== SELRC1, cytochrome c oxidase assembly factor 7 (putative), Sus scrofa ==

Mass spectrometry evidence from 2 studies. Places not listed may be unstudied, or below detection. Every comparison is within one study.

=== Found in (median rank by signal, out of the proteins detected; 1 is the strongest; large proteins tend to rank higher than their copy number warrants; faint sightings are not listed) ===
- right ventricle [no. 3100 of 5000 (1 study)]
- left ventricle [no. 3200 of 5000 (1 study)]
- right atrium [no. 3500 of 5200 (1 study)]

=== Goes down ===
- backfat of Ningxiang barrow pigs | 240 days vs 60 days of age | 1.3x (n=3)
- backfat of Ningxiang barrow pigs | 360 days vs 60 days of age | 1.4x (n=3)